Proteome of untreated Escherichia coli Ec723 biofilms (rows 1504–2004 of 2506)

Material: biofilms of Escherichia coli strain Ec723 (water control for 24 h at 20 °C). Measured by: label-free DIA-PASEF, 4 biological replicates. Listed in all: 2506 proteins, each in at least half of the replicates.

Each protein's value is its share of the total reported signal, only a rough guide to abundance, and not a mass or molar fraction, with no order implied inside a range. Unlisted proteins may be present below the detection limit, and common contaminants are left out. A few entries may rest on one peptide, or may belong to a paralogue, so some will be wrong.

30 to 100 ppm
aaeR (HTH-type transcriptional activator AaeR); aas (Bifunctional protein Aas); aat (Leucyl/phenylalanyl-tRNA--protein transferase); abgA (p-aminobenzoyl-glutamate hydrolase subunit A); aceK (Isocitrate dehydrogenase kinase/phosphatase); acpT (4'-phosphopantetheinyl transferase AcpT); alkA (DNA-3-methyladenine glycosylase 2); allA (Ureidoglycolate lyase); ampC (Beta-lactamase); ampD (1,6-anhydro-N-acetylmuramyl-L-alanine amidase AmpD); argB (Acetylglutamate kinase); arnC (Undecaprenyl-phosphate 4-deoxy-4-formamido-L-arabinose transferase).
artQ (Arginine ABC transporter permease protein ArtQ); asnC (Regulatory protein AsnC); avtA (Valine--pyruvate aminotransferase); bcr (Bicyclomycin resistance protein); bcsA (Cellulose synthase catalytic subunit [UDP-forming]); bcsG (Cellulose biosynthesis protein BcsG); bdcA (Cyclic-di-GMP-binding biofilm dispersal mediator protein); bioA (Adenosylmethionine-8-amino-7-oxononanoate aminotransferase); birA (Bifunctional ligase/repressor BirA); bisC (Biotin sulfoxide reductase); bluF (Blue light- and temperature-regulated antirepressor BluF); bluR (HTH-type transcriptional repressor BluR).
btsR (Transcriptional regulatory protein BtsR); cadC (Transcriptional activator CadC); cbl (HTH-type transcriptional regulator cbl); cca (Multifunctional CCA protein); cfa (Cyclopropane-fatty-acyl-phospholipid synthase); cheZ (Protein phosphatase CheZ); cirA (Colicin I receptor); citD (Citrate lyase acyl carrier protein); citE (Citrate lyase subunit beta); clsB (Cardiolipin synthase B); cmoM (tRNA 5-carboxymethoxyuridine methyltransferase); comR (HTH-type transcriptional repressor ComR).
cra (Catabolite repressor/activator); cvrA (K(+)/H(+) antiporter NhaP2); cyaY (Iron-sulfur cluster assembly protein CyaY); dacB (D-alanyl-D-alanine carboxypeptidase DacB); dcuR (Transcriptional regulatory protein DcuR); deoR (Deoxyribose operon repressor); dgcJ (Probable diguanylate cyclase DgcJ); dgcQ (Probable diguanylate cyclase DgcQ); dgkA (Diacylglycerol kinase); dgt (Deoxyguanosinetriphosphate triphosphohydrolase); digH (Glycosyl hydrolase DigH); dkgB (Methylglyoxal reductase DkgB).
dnaE (DNA polymerase III subunit alpha); dnaG (DNA primase); dppF (Dipeptide transport ATP-binding protein DppF); dtd (D-aminoacyl-tRNA deacylase); dtpA (Dipeptide and tripeptide permease A); ebgR (HTH-type transcriptional regulator EbgR); edd (Phosphogluconate dehydratase); emtA (Endo-type membrane-bound lytic murein transglycosylase A); entB (Enterobactin synthase component B); entF (Enterobactin synthase component F); envC (Murein hydrolase activator EnvC); envZ (Sensor histidine kinase EnvZ).
epmB (L-lysine 2,3-aminomutase); eptA (Phosphoethanolamine transferase EptA); eutB (Ethanolamine ammonia-lyase large subunit); eutC (Ethanolamine ammonia-lyase small subunit); eutL (Bacterial microcompartment shell protein EutL); fadJ (Fatty acid oxidation complex subunit alpha); feoB (Fe(2+) transporter FeoB); fhuE (Hydroxamate siderophore receptor FhuE); flhE (Flagellar protein FlhE); flxA (Protein FlxA); folK (2-amino-4-hydroxy-6-hydroxymethyldihydropteridine pyrophosphokinase); frlR (Probable fructoselysine utilization operon transcriptional repressor).
ftsI (Peptidoglycan D,D-transpeptidase FtsI); ftsK (DNA translocase FtsK); galS (HTH-type transcriptional regulator GalS); gcvA (Glycine cleavage system transcriptional activator); ggaR (HTH-type transcriptional regulator GgaR); glcD (Glycolate oxidase subunit GlcD); glpT (Glycerol-3-phosphate transporter); glrR (Transcriptional regulatory protein GlrR); glsA1 (Glutaminase 1); gnsA (Protein GnsA); greB (Transcription elongation factor GreB); gsk (Guanosine-inosine kinase).
gudD (Glucarate dehydratase); hdeB (Acid stress chaperone HdeB); hemD (Uroporphyrinogen-III synthase); hemF (Oxygen-dependent coproporphyrinogen-III oxidase); hemN (Oxygen-independent coproporphyrinogen III oxidase); hexR (HTH-type transcriptional regulator HexR); hha (Hemolysin expression-modulating protein Hha); hipA (Serine/threonine-protein kinase toxin HipA); hmp (Flavohemoprotein); holA (DNA polymerase III subunit delta); hscB (Co-chaperone protein HscB); hslJ (Heat shock protein HslJ).
hybA (Hydrogenase-2 operon protein HybA); hybD (Hydrogenase 2 maturation protease); hycA (Formate hydrogenlyase regulatory protein HycA); hycB (Formate hydrogenlyase subunit 2); hycF (Formate hydrogenlyase subunit 6); hypA (Hydrogenase maturation factor HypA); iaaA (Isoaspartyl peptidase); iadA (Isoaspartyl dipeptidase); iscA (Iron-binding protein IscA); ispB (Octaprenyl diphosphate synthase); ispE (4-diphosphocytidyl-2-C-methyl-D-erythritol kinase); kdgK (2-dehydro-3-deoxygluconokinase).
kup (Low affinity potassium transport system protein Kup); lnt (Apolipoprotein N-acyltransferase); lpxL (Lipid A biosynthesis lauroyltransferase); lsrB (Autoinducer 2-binding protein LsrB); lsrF (3-hydroxy-5-phosphonooxypentane-2,4-dione thiolase); lsrG ((4S)-4-hydroxy-5-phosphonooxypentane-2,3-dione isomerase); lsrR (Transcriptional regulator LsrR); malI (Maltose regulon regulatory protein MalI); malY (Protein MalY); mdaB (NADPH:quinone oxidoreductase MdaB); mdoB (Phosphoglycerol transferase I); mdtK (Multidrug resistance protein MdtK).
menC (o-succinylbenzoate synthase); metF (5,10-methylenetetrahydrofolate reductase); metN (Methionine import ATP-binding protein MetN); miaA (tRNA dimethylallyltransferase); mioC (Protein MioC); mlaB (Intermembrane phospholipid transport system binding protein MlaB); mlc (DNA-binding transcriptional repressor Mlc); mlrA (HTH-type transcriptional regulator MlrA); mltC (Membrane-bound lytic murein transglycosylase C); mltG (Endolytic murein transglycosylase); mnmC (tRNA 5-methylaminomethyl-2-thiouridine biosynthesis bifunctional protein MnmC); moaC (Cyclic pyranopterin monophosphate synthase).
mobA (Molybdenum cofactor guanylyltransferase); modF (ABC transporter ATP-binding protein ModF); mpaA (Murein peptide amidase A); mrdA (Peptidoglycan D,D-transpeptidase MrdA); mrdB (Peptidoglycan glycosyltransferase MrdB); mscK (Mechanosensitive channel MscK); msrP (Protein-methionine-sulfoxide reductase catalytic subunit MsrP); mtlR (Mannitol operon repressor); mug (G/U mismatch-specific DNA glycosylase); murQ (N-acetylmuramic acid 6-phosphate etherase); mutY (Adenine DNA glycosylase); nadB (L-aspartate oxidase).
nanM (N-acetylneuraminate epimerase); nanR (HTH-type transcriptional repressor NanR); narP (Nitrate/nitrite response regulator protein NarP); narU (Nitrate/nitrite transporter NarU); nhoA (Arylamine N-acetyltransferase); nnr (Bifunctional NAD(P)H-hydrate repair enzyme Nnr); nrdD (Anaerobic ribonucleoside-triphosphate reductase); nrdF (Ribonucleoside-diphosphate reductase 2 subunit beta); nth (Endonuclease III); nudC (NAD-capped RNA hydrolase NudC); nudK (GDP-mannose pyrophosphatase); nuoL (NADH-quinone oxidoreductase subunit L).
nuoN (NADH-quinone oxidoreductase subunit N); ogt (Methylated-DNA--protein-cysteine methyltransferase); oppB (Oligopeptide transport system permease protein OppB); otsB (Trehalose-6-phosphate phosphatase); paaX (Transcriptional repressor PaaX); pabB (Aminodeoxychorismate synthase component 1); pdeB (Probable cyclic di-GMP phosphodiesterase PdeB); pdeG (Probable cyclic di-GMP phosphodiesterase PdeG); pdhR (Pyruvate dehydrogenase complex repressor); pdxH (Pyridoxine/pyridoxamine 5'-phosphate oxidase); phnO (Aminoalkylphosphonate N-acetyltransferase); phoQ (Sensor protein PhoQ).
phoU (Phosphate-specific transport system accessory protein PhoU); pinE (Serine recombinase PinE); pncC (Nicotinamide-nucleotide amidohydrolase PncC); preA (NAD-dependent dihydropyrimidine dehydrogenase subunit PreA); priB (Replication restart protein PriB); prmC (Release factor glutamine methyltransferase); pspC (Phage shock protein C); puuB (Gamma-glutamylputrescine oxidoreductase); puuD (Gamma-glutamyl-gamma-aminobutyrate hydrolase PuuD); pxpB (5-oxoprolinase subunit B); qorB (Quinone oxidoreductase 2); ravA (Regulatory ATPase RavA).
rbn (Ribonuclease BN); rbsD (D-ribose pyranase); rbsR (Ribose operon repressor); rcsC (Sensor histidine kinase RcsC); rdsA (Ribosomal RNA dihydrouridine synthase); recD (RecBCD enzyme subunit RecD); rep (ATP-dependent DNA helicase Rep); rlmD (23S rRNA (uracil(1939)-C(5))-methyltransferase RlmD); rluE (Ribosomal large subunit pseudouridine synthase E); rna (Ribonuclease I); rnhB (Ribonuclease HII); rpsQ (Small ribosomal subunit protein uS17).
rseP (Regulator of sigma-E protease RseP); rssB (Regulator of RpoS); rsxG (Ion-translocating oxidoreductase complex subunit G); ruvB (Holliday junction branch migration complex subunit RuvB); sapB (Putrescine export system permease protein SapB); sapD (Putrescine export system ATP-binding protein SapD); sapF (Putrescine export system ATP-binding protein SapF); sbcB (Exodeoxyribonuclease I); sbmC (DNA gyrase inhibitor); sdhD (Succinate dehydrogenase hydrophobic membrane anchor subunit); selO (Protein nucleotidyltransferase SelO); selU (tRNA 2-selenouridine synthase).
slmA (Nucleoid occlusion factor SlmA); srlB (PTS system glucitol/sorbitol-specific EIIA component); surE (5'/3'-nucleotidase SurE); syd (Protein Syd); tabA (Toxin-antitoxin biofilm protein TabA); tag (DNA-3-methyladenine glycosylase 1); tamA (Translocation and assembly module subunit TamA); tamB (Translocation and assembly module subunit TamB); tap (Methyl-accepting chemotaxis protein IV); thiB (Thiamine-binding periplasmic protein); thiC (Phosphomethylpyrimidine synthase); tolA (Tol-Pal system protein TolA).
tonB (Protein TonB); trmL (tRNA (cytidine(34)-2'-O)-methyltransferase); trpR (Trp operon repressor); truA (tRNA pseudouridine synthase A); truC (tRNA pseudouridine synthase C); tsaB (tRNA threonylcarbamoyladenosine biosynthesis protein TsaB); ttcA (tRNA-cytidine(32) 2-sulfurtransferase); tus (DNA replication terminus site-binding protein); tynA (Primary amine oxidase); tyrA (T-protein); ubiC (Chorismate pyruvate-lyase); ubiH (2-octaprenyl-6-methoxyphenol hydroxylase).
ubiK (Ubiquinone biosynthesis accessory factor UbiK); ubiV (Ubiquinone biosynthesis protein UbiV); uidR (HTH-type transcriptional regulator UidR); ulaB (Ascorbate-specific PTS system EIIB component); uppP (Undecaprenyl-diphosphatase); usg (USG-1 protein); uvrC (UvrABC system protein C); uxaA (Altronate dehydratase); uxuR (Uxu operon transcriptional regulator); waaA (3-deoxy-D-manno-octulosonic acid transferase); waaB (Lipopolysaccharide 1,6-galactosyltransferase); waaO (Lipopolysaccharide glucosyltransferase WaaO).
waaY (Lipopolysaccharide core heptose(II) kinase WaaY); wecD (dTDP-fucosamine acetyltransferase); xseB (Exodeoxyribonuclease 7 small subunit); xylB (Xylulose kinase); yafJ (Putative glutamine amidotransferase YafJ); yafK (Putative L,D-transpeptidase YafK); yafV (Omega-amidase YafV); yaiI (UPF0178 protein YaiI); yaiW (Uncharacterized protein YaiW); yajI (Uncharacterized lipoprotein YajI); ybdF (Uncharacterized protein YbdF); ybfA (Uncharacterized protein YbfA).
ybfE (Uncharacterized protein YbfE); ybhB (UPF0098 protein YbhB); ybhP (Uncharacterized protein YbhP); ybiW (Probable dehydratase YbiW); ybjD (Uncharacterized protein YbjD); ybjI (5-amino-6-(5-phospho-D-ribitylamino)uracil phosphatase YbjI); ybjS (Uncharacterized protein YbjS); yccF (Inner membrane protein YccF); yccS (Inner membrane protein YccS); ycfL (Uncharacterized protein YcfL); ycgL (Protein YcgL); ychJ (UPF0225 protein YchJ).
ycjF (UPF0283 membrane protein YcjF); ycjW (Uncharacterized HTH-type transcriptional regulator YcjW); ydcF (Protein YdcF); ydcK (Uncharacterized acetyltransferase YdcK); ydcR (Uncharacterized HTH-type transcriptional regulator YdcR); ydeJ (Protein YdeJ); ydfK (Cold shock protein YdfK); ydhX (Uncharacterized ferredoxin-like protein YdhX); ydiV (Putative anti-FlhC(2)FlhD(4) factor YdiV); ydjF (Uncharacterized HTH-type transcriptional regulator YdjF); ydjL (Uncharacterized zinc-type alcohol dehydrogenase-like protein YdjL); yeaE (Methylglyoxal reductase YeaE).
yeaO (Uncharacterized protein YeaO); yebE (Inner membrane protein YebE); yedD (Uncharacterized lipoprotein YedD); yeeY (Uncharacterized HTH-type transcriptional regulator YeeY); yefM (Antitoxin YefM); yehD (Uncharacterized fimbrial-like protein YehD); yeiE (Uncharacterized HTH-type transcriptional regulator YeiE); yeiG (S-formylglutathione hydrolase YeiG); yeiQ (Uncharacterized oxidoreductase YeiQ); yejA (Uncharacterized protein YejA); yejG (Uncharacterized protein YejG); yejK (Nucleoid-associated protein YejK).
yfcL (Uncharacterized protein YfcL); yfgD (Uncharacterized protein YfgD); yfhG (Uncharacterized protein YfhG); ygdG (Flap endonuclease Xni); ygdR (Uncharacterized lipoprotein YgdR); ygeA (Broad specificity amino-acid racemase YgeA); ygfX (Inner membrane protein YgfX); yggS (Pyridoxal phosphate homeostasis protein); ygiS (Probable deoxycholate-binding periplasmic protein YgiS); yhbP (UPF0306 protein YhbP); yhiI (Uncharacterized protein YhiI); yiaG (Uncharacterized HTH-type transcriptional regulator YiaG).
yiaY (Probable alcohol dehydrogenase); yibT (Uncharacterized protein YibT); yicS (Uncharacterized protein YicS); yidQ (Uncharacterized protein YidQ); yieH (6-phosphogluconate phosphatase); yigI (Medium/long-chain acyl-CoA thioesterase YigI); yigL (Pyridoxal phosphate phosphatase YigL); yijO (Uncharacterized HTH-type transcriptional regulator YijO); yjcE (Uncharacterized Na(+)/H(+) exchanger YjcE); yjcO (Sel1-repeat-containing protein YjcO); yjfP (Esterase YjfP); yjhG (D-xylonate dehydratase YjhG).
yjhP (Uncharacterized protein YjhP); yjiL (Uncharacterized protein YjiL); yjiN (Uncharacterized protein YjiN); yjjV (Uncharacterized metal-dependent hydrolase YjjV); ymcF (Protein YmcF); ynfC (UPF0257 lipoprotein YnfC); ynfF (Probable dimethyl sulfoxide reductase chain YnfF); ynfG (Probable anaerobic dimethyl sulfoxide reductase chain YnfG); ynjA (Uncharacterized protein YnjA); ynjB (Protein YnjB); yoaA (ATP-dependent DNA helicase YoaA); yoaB (RutC family protein YoaB).
yodC (Uncharacterized protein YodC); yoeB (Toxin YoeB); yohF (Uncharacterized oxidoreductase YohF); ypeA (Acetyltransferase YpeA); yqeF (Probable acetyl-CoA acetyltransferase); yqgE (UPF0301 protein YqgE); yrbL (Uncharacterized protein YrbL); yrfF (Putative membrane protein IgaA homolog); yrfG (GMP/IMP nucleotidase YrfG); zntB (Zinc transport protein ZntB); znuC (Zinc import ATP-binding protein ZnuC); zur (Zinc uptake regulation protein).

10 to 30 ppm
abgB (p-aminobenzoyl-glutamate hydrolase subunit B); agp (Glucose-1-phosphatase); argC (N-acetyl-gamma-glutamyl-phosphate reductase); argH (Argininosuccinate lyase); arnT (Undecaprenyl phosphate-alpha-4-amino-4-deoxy-L-arabinose arabinosyl transferase); basS (Sensor protein BasS); bcsF (Cellulose biosynthesis protein BcsF); bioB (Biotin synthase); bioH (Pimeloyl-[acyl-carrier protein] methyl ester esterase); bsmA (Lipoprotein BsmA).
btuD (Vitamin B12 import ATP-binding protein BtuD); ccmE (Cytochrome c-type biogenesis protein CcmE); cdaR (Carbohydrate diacid regulator); cdsA (Phosphatidate cytidylyltransferase); cecR (HTH-type transcriptional dual regulator CecR); cedA (Cell division activator CedA); cheB (Protein-glutamate methylesterase/protein-glutamine glutaminase); chiA (Probable bifunctional chitinase/lysozyme); clcA (H(+)/Cl(-) exchange transporter ClcA); creA (Protein CreA).
csiE (Stationary phase-inducible protein CsiE); cusA (Cation efflux system protein CusA); cyaA (Adenylate cyclase); cysC (Adenylyl-sulfate kinase); dctR (HTH-type transcriptional regulator DctR); decR (DNA-binding transcriptional activator DecR); dgcM (Diguanylate cyclase DgcM); dinJ (Antitoxin DinJ); dusC (tRNA-dihydrouridine(16) synthase); dxr (1-deoxy-D-xylulose 5-phosphate reductoisomerase).
etk (Tyrosine-protein kinase etk); exbB (Biopolymer transport protein ExbB); fhlA (Formate hydrogenlyase transcriptional activator FhlA); flgG (Flagellar basal-body rod protein FlgG); fliA (RNA polymerase sigma factor FliA); fliI (Flagellum-specific ATP synthase); fliL (Flagellar protein FliL); fliP (Flagellar biosynthetic protein FliP); fpr (Flavodoxin/ferredoxin--NADP reductase); fucR (L-fucose operon activator).
gadB (Glutamate decarboxylase beta); gadW (HTH-type transcriptional regulator GadW); garP (Probable galactarate/D-glucarate transporter GarP); gfcE (Putative polysaccharide export protein GfcE); glcA (Glycolate permease GlcA); glcE (Glycolate oxidase subunit GlcE); glpG (Rhomboid protease GlpG); gph (Phosphoglycolate phosphatase); hcxA (Hydroxycarboxylate dehydrogenase A); hdfR (HTH-type transcriptional regulator HdfR).
helD (DNA helicase IV); hisM (Histidine/lysine/arginine/ornithine transport system permease protein HisM); hycG (Formate hydrogenlyase subunit 7); ispD (2-C-methyl-D-erythritol 4-phosphate cytidylyltransferase); kdpE (KDP operon transcriptional regulatory protein KdpE); kdsD (Arabinose 5-phosphate isomerase KdsD); kduD (2-dehydro-3-deoxy-D-gluconate 5-dehydrogenase); kduI (4-deoxy-L-threo-5-hexosulose-uronate ketol-isomerase); kefG (Glutathione-regulated potassium-efflux system ancillary protein KefG); ldcA (Murein tetrapeptide carboxypeptidase).
lolE (Lipoprotein-releasing system transmembrane protein LolE); lptC (Lipopolysaccharide export system protein LptC); lpxB (Lipid-A-disaccharide synthase); ltnD (L-threonate dehydrogenase); lysA (Diaminopimelate decarboxylase); malT (HTH-type transcriptional regulator MalT); mazG (Nucleoside triphosphate pyrophosphohydrolase); mdlA (Multidrug resistance-like ATP-binding protein MdlA); mdtA (Multidrug resistance protein MdtA); menI (1,4-dihydroxy-2-naphthoyl-CoA hydrolase).
mepA (Penicillin-insensitive murein endopeptidase); mntH (Divalent metal cation transporter MntH); mobB (Molybdopterin-guanine dinucleotide biosynthesis adapter protein); modC (Molybdenum import ATP-binding protein ModC); mprA (Transcriptional repressor MprA); mqo (Malate:quinone oxidoreductase); murR (HTH-type transcriptional regulator MurR); mutH (DNA mismatch repair protein MutH); narX (Nitrate/nitrite sensor protein NarX); nemR (HTH-type transcriptional repressor NemR).
nhaR (Transcriptional activator protein NhaR); norV (Anaerobic nitric oxide reductase flavorubredoxin); nuoM (NADH-quinone oxidoreductase subunit M); opgE (Phosphoethanolamine transferase OpgE); paaG (1,2-epoxyphenylacetyl-CoA isomerase); paaZ (Bifunctional protein PaaZ); panE (2-dehydropantoate 2-reductase); paoA (Aldehyde oxidoreductase iron-sulfur-binding subunit PaoA); paoB (Aldehyde oxidoreductase FAD-binding subunit PaoB); pdxA (4-hydroxythreonine-4-phosphate dehydrogenase).
phoA (Alkaline phosphatase); pqiC (Intermembrane transport lipoprotein PqiC); priA (Replication restart protein PriA); queA (S-adenosylmethionine:tRNA ribosyltransferase-isomerase); ratA (Ribosome association toxin RatA); recB (RecBCD enzyme subunit RecB); recC (RecBCD enzyme subunit RecC); rimI ([Ribosomal protein bS18]-alanine N-acetyltransferase); rnk (Regulator of nucleoside diphosphate kinase); rnm (5'-3' exoribonuclease Rnm).
rpoH (RNA polymerase sigma factor RpoH); sanA (Protein SanA); sapC (Putrescine export system permease protein SapC); sbcD (Nuclease SbcCD subunit D); scpB (Methylmalonyl-CoA decarboxylase); sdaC (Serine transporter SdaC); sdiA (Regulatory protein SdiA); srlE (PTS system glucitol/sorbitol-specific EIIB component); sufD (Iron-sulfur cluster assembly protein SufD); sufE (Cysteine desulfuration protein SufE).
tatE (Sec-independent protein translocase protein TatE); tdcG (L-serine dehydratase TdcG); tdk (Thymidine kinase); thrP (Threonine/serine transporter ThrP); tilS (tRNA(Ile)-lysidine synthase); tmaR (Pole-localizer protein TmaR); treF (Cytoplasmic trehalase); treR (HTH-type transcriptional regulator TreR); trmD (tRNA (guanine-N(1)-)-methyltransferase); trpE (Anthranilate synthase component 1).
trpGD (Bifunctional protein TrpGD); tsaE (tRNA threonylcarbamoyladenosine biosynthesis protein TsaE); tusC (Protein TusC); uspA (Universal stress protein A); waaC (Lipopolysaccharide heptosyltransferase 1); yafS (Uncharacterized protein YafS); ybaL (Putative cation/proton antiporter YbaL); ybbP (Uncharacterized ABC transporter permease YbbP); ybdG (Mechanosensing system component YbdG); ybgC (Acyl-CoA thioester hydrolase YbgC).
ybhF (Probable multidrug ABC transporter ATP-binding protein YbhF); ybiX (PKHD-type hydroxylase YbiX); ybjN (Uncharacterized protein YbjN); yciT (Uncharacterized HTH-type transcriptional regulator YciT); ydcI (Uncharacterized HTH-type transcriptional regulator YdcI); ydiY (Uncharacterized protein YdiY); ydjH (Uncharacterized sugar kinase YdjH); yebG (Uncharacterized protein YebG); yecA (Uncharacterized protein YecA); yecJ (Uncharacterized protein YecJ).
yecR (Uncharacterized protein YecR); yegV (Uncharacterized sugar kinase YegV); yfeW (Putative D-alanyl-D-alanine carboxypeptidase); yfjD (UPF0053 inner membrane protein YfjD); yfjW (Uncharacterized protein YfjW); ygbI (Uncharacterized HTH-type transcriptional regulator YgbI); ygfA (5-formyltetrahydrofolate cyclo-ligase); yggT (Uncharacterized protein YggT); yggU (UPF0235 protein YggU); yghB (Inner membrane protein YghB).
yhdZ (Uncharacterized amino-acid ABC transporter ATP-binding protein YhdZ); yiaU (Uncharacterized HTH-type transcriptional regulator YiaU); yicH (AsmA family protein YicH); yihL (Uncharacterized HTH-type transcriptional regulator YihL); yihM (Uncharacterized protein YihM); yjhH (Probable 2-dehydro-3-deoxy-D-pentonate aldolase YjhH); yjjA (Uncharacterized protein YjjA); yjjI (Uncharacterized protein YjjI); yjjU (Uncharacterized protein YjjU); yliI (Aldose sugar dehydrogenase YliI).
yncG (Uncharacterized GST-like protein YncG); ynfE (Putative dimethyl sulfoxide reductase chain YnfE); yojI (ABC transporter ATP-binding/permease protein YojI); yqaB (Fructose-1-phosphate phosphatase YqaB); zntR (HTH-type transcriptional regulator ZntR).